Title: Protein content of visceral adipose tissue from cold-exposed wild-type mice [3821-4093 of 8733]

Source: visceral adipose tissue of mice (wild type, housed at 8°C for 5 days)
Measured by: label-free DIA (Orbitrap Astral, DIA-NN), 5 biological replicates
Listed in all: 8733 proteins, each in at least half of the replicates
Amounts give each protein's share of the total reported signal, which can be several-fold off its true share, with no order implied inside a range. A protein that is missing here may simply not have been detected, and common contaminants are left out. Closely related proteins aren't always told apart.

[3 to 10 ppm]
Aak1 (AP2-associated protein kinase 1) [Q3UHJ0]; Abcb8 (Mitochondrial potassium channel ATP-binding subunit) [Q9CXJ4]; Abcg2 (Broad substrate specificity ATP-binding cassette transporter ABCG2) [Q7TMS5]; Abhd10 (Palmitoyl-protein thioesterase ABHD10, mitochondrial) [Q6PE15]; Acot4 (Peroxisomal succinyl-coenzyme A thioesterase) [Q8BWN8]; Acss1 (Acetyl-coenzyme A synthetase 2-like, mitochondrial) [Q99NB1]; Agfg2 (Arf-GAP domain and FG repeat-containing protein 2) [Q80WC7]; Akap10 (A-kinase anchor protein 10, mitochondrial) [O88845]; Akap13 (A-kinase anchor protein 13) [E9Q394]; Alkbh3 (Alpha-ketoglutarate-dependent dioxygenase alkB homolog 3) [Q8K1E6]; Anapc1 (Anaphase-promoting complex subunit 1) [P53995]; Anapc2 (Anaphase-promoting complex subunit 2) [Q8BZQ7]; Ankmy2 (Ankyrin repeat and MYND domain-containing protein 2) [Q3TPE9]; Ap3m2 (AP-3 complex subunit mu-2) [Q8R2R9]; Arfgef1 (Brefeldin A-inhibited guanine nucleotide-exchange protein 1) [G3X9K3]; Atg16l1 (Autophagy-related protein 16-1) [Q8C0J2]; Atg5 (Autophagy protein 5) [Q99J83]; Atox1 (Copper transport protein ATOX1) [O08997].
Atp11c (Phospholipid-transporting ATPase 11C) [Q9QZW0]; Atp2b2 (Plasma membrane calcium-transporting ATPase 2) [Q9R0K7]; Atp6v0d2 (V-type proton ATPase subunit d 2) [Q80SY3]; Atxn2 (Ataxin-2) [O70305]; Baz1b (Tyrosine-protein kinase BAZ1B) [Q9Z277]; Bcar3 (Breast cancer anti-estrogen resistance protein 3 homolog) [Q9QZK2]; Bri3bp (BRI3-binding protein) [Q8BXV2]; Bysl (Bystin) [O54825]; C1qa (Complement C1q subcomponent subunit A) [P98086]; C2cd5 (C2 domain-containing protein 5) [Q7TPS5]; C4bpa (C4b-binding protein) [P08607]; Calcoco1 (Calcium-binding and coiled-coil domain-containing protein 1) [Q8CGU1]; Ccdc124 (Coiled-coil domain-containing protein 124) [Q9D8X2]; Ccdc80 (Coiled-coil domain-containing protein 80) [Q8R2G6]; Cdc42ep4 (Cdc42 effector protein 4) [Q9JM96]; Cdc5l (Cell division cycle 5-like protein) [Q6A068]; Cgnl1 (Cingulin-like protein 1) [Q6AW69]; Ciao1 (Probable cytosolic iron-sulfur protein assembly protein CIAO1) [Q99KN2].
Cirbp (Cold-inducible RNA-binding protein) [P60824]; Clasp2 (CLIP-associating protein 2) [Q8BRT1]; Cnn3 (Calponin-3) [Q9DAW9]; Commd3 (COMM domain-containing protein 3) [Q63829]; Coq5 (2-methoxy-6-polyprenyl-1,4-benzoquinol methylase, mitochondrial) [Q9CXI0]; Cox16 (Cytochrome c oxidase assembly protein COX16 homolog, mitochondrial) [Q9CR63]; Cpsf2 (Cleavage and polyadenylation specificity factor subunit 2) [O35218]; Cpsf6 (Cleavage and polyadenylation specificity factor subunit 6) [Q6NVF9]; Crppa (D-ribitol-5-phosphate cytidylyltransferase) [Q5RJG7]; Crym (Ketimine reductase mu-crystallin) [O54983]; Ctsf (Cathepsin F) [Q9R013]; Cyb5d2 (Neuferricin) [Q5SSH8]; Cyp2d11 (Cytochrome P450 2D11) [P24457]; Dclk1 (Serine/threonine-protein kinase DCLK1) [Q9JLM8]; Derl2 (Derlin-2) [Q8BNI4]; Dgat2 (Diacylglycerol O-acyltransferase 2) [Q9DCV3]; Dhrsx (Polyprenol dehydrogenase) [Q8VBZ0]; Dhx29 (ATP-dependent RNA helicase DHX29) [Q6PGC1].
Dmac2l (ATP synthase subunit s, mitochondrial) [Q9CRA7]; Dmtn (Dematin) [Q9WV69]; Dmxl2 (DmX-like protein 2) [Q8BPN8]; Dnajc10 (DnaJ homolog subfamily C member 10) [Q9DC23]; Dnajc15 (DnaJ homolog subfamily C member 15) [Q78YY6]; Dnajc16 (DnaJ homolog subfamily C member 16) [Q80TN4]; Dnajc2 (DnaJ homolog subfamily C member 2) [P54103]; Dnttip2 (Deoxynucleotidyltransferase terminal-interacting protein 2) [Q8R2M2]; Dock1 (Dedicator of cytokinesis protein 1) [Q8BUR4]; Dop1b (Protein DOP1B) [Q3UHQ6]; Drap1 (Dr1-associated corepressor) [Q9D6N5]; Ecd (Protein ecdysoneless homolog) [Q9CS74]; Efl1 (Elongation factor-like GTPase 1) [Q8C0D5]; Ei24 (Etoposide-induced protein 2.4) [Q61070]; Eif2b2 (Translation initiation factor eIF2B subunit beta) [Q99LD9]; Epdr1 (Mammalian ependymin-related protein 1) [Q99M71]; Erg (Transcriptional regulator ERG) [P81270]; Exoc3l1 (Exocyst complex component 3-like protein) [Q8BI71].
Exosc7 (Exosome complex exonuclease RRP42) [Q9D0M0]; Exosc9 (Exosome complex component RRP45) [Q9JHI7]; Extl2 (Exostosin-like 2) [Q9ES89]; F3 (Tissue factor) [P20352]; Fahd1 (Oxaloacetate tautomerase FAHD1, mitochondrial) [Q8R0F8]; Fam110c (Protein FAM110C) [Q8VE94]; Fam177a1 (Protein FAM177A1) [Q8BR63]; Fam234a (Protein FAM234A) [Q8C0Z1]; Fmnl1 (Formin-like protein 1) [Q9JL26]; Fmo3 (Flavin-containing monooxygenase 3) [P97501]; Fntb (Protein farnesyltransferase subunit beta) [Q8K2I1]; Fuca1 (Tissue alpha-L-fucosidase) [Q99LJ1]; Fxr2 (RNA-binding protein FXR2) [Q9WVR4]; Gabarap (Gamma-aminobutyric acid receptor-associated protein) [Q9DCD6]; Gan (Gigaxonin) [Q8CA72]; Gcc1 (GRIP and coiled-coil domain-containing protein 1) [Q9D4H2]; Gcc2 (GRIP and coiled-coil domain-containing protein 2) [Q8CHG3]; Gde1 (Glycerophosphodiester phosphodiesterase 1) [Q9JL56].
Gigyf2 (GRB10-interacting GYF protein 2) [Q6Y7W8]; Grk2 (Beta-adrenergic receptor kinase 1) [Q99MK8]; Hdac2 (Histone deacetylase 2) [P70288]; Homer3 (Homer protein homolog 3) [Q99JP6]; Hs2st1 (Heparan sulfate 2-O-sulfotransferase 1) [Q8R3H7]; Hsd17b7 (3-keto-steroid reductase/17-beta-hydroxysteroid dehydrogenase 7) [O88736]; Igtp (Immunity-related GTPase family M protein 3) [Q9DCE9]; Impdh1 (Inosine-5'-monophosphate dehydrogenase 1) [P50096]; Inpp4a (Inositol polyphosphate-4-phosphatase type I A) [Q9EPW0]; Ipo11 (Importin-11) [Q8K2V6]; Itgal (Integrin alpha-L) [P24063]; Itgb4 (Integrin beta-4) [A2A863]; Jchain (Immunoglobulin J chain) [P01592]; Kcnj8 (ATP-sensitive inward rectifier potassium channel 8) [P97794]; Kgd4 (Alpha-ketoglutarate dehydrogenase component 4) [Q9CQX8]; Kiaa2013 (Uncharacterized protein KIAA2013) [Q91X21]; Kif3a (Kinesin-like protein KIF3A) [P28741]; Lemd2 (LEM domain-containing protein 2) [Q6DVA0].
Lgals8 (Galectin-8) [Q9JL15]; Lipt1 (Lipoyl amidotransferase LIPT1, mitochondrial) [Q8VCM4]; Lrch4 (Leucine-rich repeat and calponin homology domain-containing protein 4) [Q921G6]; Lrrc14 (Leucine-rich repeat-containing protein 14) [Q8VC16]; Ltbp3 (Latent-transforming growth factor beta-binding protein 3) [Q61810]; Luzp1 (Leucine zipper protein 1) [Q8R4U7]; Mcrip1 (Mapk-regulated corepressor-interacting protein 1) [Q3UGS4]; Me3 (NADP-dependent malic enzyme, mitochondrial) [Q8BMF3]; Met (Hepatocyte growth factor receptor) [P16056]; Mettl13 (eEF1A lysine and N-terminal methyltransferase) [Q91YR5]; Miga2 (Mitoguardin 2) [Q8BK03]; Mitf (Microphthalmia-associated transcription factor) [Q08874]; Mmrn2 (Multimerin-2) [A6H6E2]; Mon2 (Protein MON2 homolog) [Q80TL7]; Morc3 (MORC family CW-type zinc finger protein 3) [F7BJB9]; Mpi (Mannose-6-phosphate isomerase) [Q924M7]; Mrpl15 (Large ribosomal subunit protein uL15m) [Q9CPR5]; Mrpl17 (Large ribosomal subunit protein bL17m) [Q9D8P4].
Mrpl18 (Large ribosomal subunit protein uL18m) [Q9CQL5]; Mrpl2 (Large ribosomal subunit protein uL2m) [Q9D773]; Mrpl28 (Large ribosomal subunit protein bL28m) [Q9D1B9]; Mrpl43 (Large ribosomal subunit protein mL43) [Q99N89]; Mrpl45 (Large ribosomal subunit protein mL45) [Q9D0Q7]; Mrps12 (Small ribosomal subunit protein uS12m) [O35680]; Mrps15 (Small ribosomal subunit protein uS15m) [Q9DC71]; Mrps26 (Small ribosomal subunit protein mS26) [Q80ZS3]; Mrps30 (Large ribosomal subunit protein mL65) [Q9D0G0]; Mthfd1l (Monofunctional C1-tetrahydrofolate synthase, mitochondrial) [Q3V3R1]; Myo1g (Unconventional myosin-Ig) [Q5SUA5]; Myo5a (Unconventional myosin-Va) [Q99104]; Naa25 (N-alpha-acetyltransferase 25, NatB auxiliary subunit) [Q8BWZ3]; Nav1 (Neuron navigator 1) [Q8CH77]; Nck1 (SH2/SH3 adapter protein Nck1) [Q99M51]; Ndufaf1 (Complex I intermediate-associated protein 30, mitochondrial) [Q9CWX2]; Nectin2 (Nectin-2) [P32507]; Npr2 (Atrial natriuretic peptide receptor 2) [Q6VVW5].
Nup50 (Nuclear pore complex protein Nup50) [Q9JIH2]; Nup54 (Nuclear pore complex protein Nup54) [Q8BTS4]; Osbpl2 (Oxysterol-binding protein-related protein 2) [Q8BX94]; P01636 (Ig kappa chain V-V region MOPC 149); Paf1 (RNA polymerase II-associated factor 1 homolog) [Q8K2T8]; Pafah2 (Platelet-activating factor acetylhydrolase 2, cytoplasmic) [Q8VDG7]; Papss1 (Bifunctional 3'-phosphoadenosine 5'-phosphosulfate synthase 1) [Q60967]; Pbld1 (Phenazine biosynthesis-like domain-containing protein 1) [Q9DCG6]; Pcm1 (Pericentriolar material 1 protein) [Q9R0L6]; Pde6d (Retinal rod rhodopsin-sensitive cGMP 3',5'-cyclic phosphodiesterase subunit delta) [O55057]; Pdp2 ([Pyruvate dehydrogenase [acetyl-transferring]]-phosphatase 2, mitochondrial) [Q504M2]; Pef1 (Peflin) [Q8BFY6]; Pelp1 (Proline-, glutamic acid- and leucine-rich protein 1) [Q9DBD5]; Pex13 (Peroxisomal membrane protein PEX13) [Q9D0K1]; Pfkfb2 (6-phosphofructo-2-kinase/fructose-2,6-bisphosphatase 2) [P70265]; Pip4k2b (Phosphatidylinositol 5-phosphate 4-kinase type-2 beta) [Q80XI4]; Pkn2 (Serine/threonine-protein kinase N2) [Q8BWW9]; Pnpla7 (Patatin-like phospholipase domain-containing protein 7) [A2AJ88].
Polr1c (DNA-directed RNA polymerases I and III subunit RPAC1) [P52432]; Polr2a (DNA-directed RNA polymerase II subunit RPB1) [P08775]; Polr2m (DNA-directed RNA polymerase II subunit GRINL1A) [Q6P6I6]; Ppat (Amidophosphoribosyltransferase) [Q8CIH9]; Ppig (Peptidyl-prolyl cis-trans isomerase G) [A2AR02]; Ppip5k1 (Inositol hexakisphosphate and diphosphoinositol-pentakisphosphate kinase 1) [A2ARP1]; Ppp1r18 (Phostensin) [Q8BQ30]; Ppp1r9b (Neurabin-2) [Q6R891]; Ppp2r2d (Serine/threonine-protein phosphatase 2A 55 kDa regulatory subunit B delta isoform) [Q925E7]; Ppp2r5e (Serine/threonine-protein phosphatase 2A 56 kDa regulatory subunit epsilon isoform) [Q61151]; Ppp6r1 (Serine/threonine-protein phosphatase 6 regulatory subunit 1) [Q7TSI3]; Praf2 (PRA1 family protein 2) [Q9JIG8]; Pros1 (Vitamin K-dependent protein S) [Q08761]; Prpf40a (Pre-mRNA-processing factor 40 homolog A) [Q9R1C7]; Prpf6 (Pre-mRNA-processing factor 6) [Q91YR7]; Prrc2c (Protein PRRC2C) [Q3TLH4]; Ptprd (Receptor-type tyrosine-protein phosphatase delta) [Q64487]; Ptprg (Receptor-type tyrosine-protein phosphatase gamma) [Q05909].
Ptprm (Receptor-type tyrosine-protein phosphatase mu) [P28828]; Qprt (Nicotinate-nucleotide pyrophosphorylase [carboxylating]) [Q91X91]; Rab24 (Ras-related protein Rab-24) [P35290]; Rab2b (Ras-related protein Rab-2B) [P59279]; Rab30 (Ras-related protein Rab-30) [Q923S9]; Rab31 (Ras-related protein Rab-31) [Q921E2]; Rasl12 (Ras-like protein family member 12) [Q08AT1]; Rassf2 (Ras association domain-containing protein 2) [Q8BMS9]; Rassf8 (Ras association domain-containing protein 8) [Q8CJ96]; Rbbp5 (Retinoblastoma-binding protein 5) [Q8BX09]; Rbm39 (RNA-binding protein 39) [Q8VH51]; Rcn3 (Reticulocalbin-3) [Q8BH97]; Rdh11 (Retinol dehydrogenase 11) [Q9QYF1]; Rell1 (RELT-like protein 1) [Q8K2J7]; Rflnb (Refilin-B) [Q5SVD0]; Rpa1 (Replication protein A 70 kDa DNA-binding subunit) [Q8VEE4]; Rpa2 (Replication protein A 32 kDa subunit) [Q62193]; Rpl37a (Large ribosomal subunit protein eL43) [P61514].
Rps6kb1 (Ribosomal protein S6 kinase beta-1) [Q8BSK8]; Sars2 (Serine--tRNA ligase, mitochondrial) [Q9JJL8]; Sdcbp (Syntenin-1) [O08992]; Sec14l4 (SEC14-like protein 4) [Q8R0F9]; Sf3a2 (Splicing factor 3A subunit 2) [Q62203]; Sgpp1 (Sphingosine-1-phosphate phosphatase 1) [Q9JI99]; Sh2d4a (SH2 domain-containing protein 4A) [Q9D7V1]; Slc25a23 (Mitochondrial adenyl nucleotide antiporter SLC25A23) [Q6GQS1]; Slc25a25 (Mitochondrial adenyl nucleotide antiporter SLC25A25) [A2ASZ8]; Slc25a44 (Solute carrier family 25 member 44) [Q8BGF9]; Slc35d1 (Nucleotide sugar transporter SLC35D1) [A2AKQ0]; Slc4a7 (Sodium bicarbonate cotransporter 3) [Q8BTY2]; Slc9a1 (Sodium/hydrogen exchanger 1) [Q61165]; Sltm (SAFB-like transcription modulator) [Q8CH25]; Snrpc (U1 small nuclear ribonucleoprotein C) [Q62241]; Snw1 (SNW domain-containing protein 1) [Q9CSN1]; Snx7 (Sorting nexin-7) [Q9CY18]; Sowahc (Ankyrin repeat domain-containing protein SOWAHC) [Q8C0J6].
Spart (Spartin) [Q8R1X6]; Spg21 (Maspardin) [Q9CQC8]; Srd5a3 (Polyprenal reductase) [Q9WUP4]; Sugp1 (SURP and G-patch domain-containing protein 1) [Q8CH02]; Sun1 (SUN domain-containing protein 1) [Q9D666]; Supt4h1a/Supt4h1b (Transcription elongation factor SPT4-A) [P63271]; Syngr1 (Synaptogyrin-1) [O55100]; Tab1 (TGF-beta-activated kinase 1 and MAP3K7-binding protein 1) [Q8CF89]; Tars2 (Threonine--tRNA ligase, mitochondrial) [Q3UQ84]; Tax1bp1 (Tax1-binding protein 1 homolog) [Q3UKC1]; Tbc1d2b (TBC1 domain family member 2B) [Q3U0J8]; Tbk1 (Serine/threonine-protein kinase TBK1) [Q9WUN2]; Tcof1 (Treacle protein) [O08784]; Tek (Angiopoietin-1 receptor) [Q02858]; Tep1 (Telomerase protein component 1) [P97499]; Tfr2 (Transferrin receptor protein 2) [Q9JKX3]; Tfrc (Transferrin receptor protein 1) [Q62351]; Tgfbrap1 (Transforming growth factor-beta receptor-associated protein 1) [Q3UR70].
Tgtp2/Tgtp1 (T-cell-specific guanine nucleotide triphosphate-binding protein 2) [Q3T9E4]; Thoc1 (THO complex subunit 1) [Q8R3N6]; Thoc7 (THO complex subunit 7 homolog) [Q7TMY4]; Timm17b (Mitochondrial import inner membrane translocase subunit Tim17-B) [Q9Z0V7]; Timm9 (Mitochondrial import inner membrane translocase subunit Tim9) [Q9WV98]; Tinagl1 (Tubulointerstitial nephritis antigen-like) [Q99JR5]; Tle3 (Transducin-like enhancer protein 3) [Q08122]; Tmem160 (Transmembrane protein 160) [Q9D938]; Tmem87a (Transmembrane protein 87A) [Q8BXN9]; Tor1a (Torsin-1A) [Q9ER39]; Tor4a (Torsin-4A) [Q8BH02]; Tpd52 (Tumor protein D52) [Q62393]; Tprg1l (Tumor protein p63-regulated gene 1-like protein) [Q9DBS2]; Trim3 (Tripartite motif-containing protein 3) [Q9R1R2]; Trir (Telomerase RNA component interacting RNase) [Q9D735]; Tspan14 (Tetraspanin-14) [Q8QZY6]; Ttc7a (Tetratricopeptide repeat protein 7A) [Q8BGB2]; Txnrd3 (Thioredoxin reductase 3) [Q99MD6].
Ube2o ((E3-independent) E2 ubiquitin-conjugating enzyme UBE2O) [Q6ZPJ3]; Uevld (Ubiquitin-conjugating enzyme E2 variant 3) [Q3U1V6]; Unc119 (Protein unc-119 homolog A) [Q9Z2R6]; Upp1 (Uridine phosphorylase 1) [P52624]; Uqcc1 (Ubiquinol-cytochrome c reductase complex assembly factor 1) [Q9CWU6]; Uroc1 (Urocanate hydratase) [Q8VC12]; Usp46 (Ubiquitin carboxyl-terminal hydrolase 46) [P62069]; Usp48 (Ubiquitin carboxyl-terminal hydrolase 48) [Q3V0C5]; Vat1l (Synaptic vesicle membrane protein VAT-1 homolog-like) [Q80TB8]; Vav1 (Proto-oncogene vav) [P27870]; Vegfa (Vascular endothelial growth factor A, long form) [Q00731]; Vldlr (Very low-density lipoprotein receptor) [P98156]; Vps51 (Vacuolar protein sorting-associated protein 51 homolog) [Q3UVL4]; Wbp2 (WW domain-binding protein 2) [P97765]; Wwox (WW domain-containing oxidoreductase) [Q91WL8]; Yif1a (Protein YIF1A) [Q91XB7]; Yipf3 (Protein YIPF3) [Q3UDR8]; Yipf6 (Protein YIPF6) [Q8BR70].
Yme1l1 (ATP-dependent zinc metalloprotease YME1L1) [O88967]; Zdhhc17 (Palmitoyltransferase ZDHHC17) [Q80TN5]; Znf638 (Zinc finger protein 638) [Q61464].